**Drosophila melanogaster Polr2L DNA-directed RNA polymerases I, II, and III subunit RPABC5**

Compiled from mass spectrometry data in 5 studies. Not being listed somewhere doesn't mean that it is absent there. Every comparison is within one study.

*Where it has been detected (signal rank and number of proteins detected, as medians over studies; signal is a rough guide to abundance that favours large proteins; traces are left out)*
  S2 cells	no. 890 of 1400 (1 study)
  S2 cells (Drosophila melanogaster with Cricket paralysis virus)	no. 920 of 1400 (1 study)
  prepupa	no. 3500 of 6900 (1 study)

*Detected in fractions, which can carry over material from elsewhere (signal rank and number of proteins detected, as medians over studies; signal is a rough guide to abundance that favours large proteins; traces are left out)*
  embryo, nucleus	no. 330 of 3600 (1 study)

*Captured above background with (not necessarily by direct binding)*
  nucleic acid affinity pull-downs from lysates of Drosophila melanogaster S2 cells | poly(I:C) vs poly(C) | quantified only in poly(I:C) (n=4)
  nuclear extracts of Drosophila S2 cells | hangover-GFP anti-GFP IP vs untagged control anti-GFP IP | quantified only in hangover-GFP IP (n=3)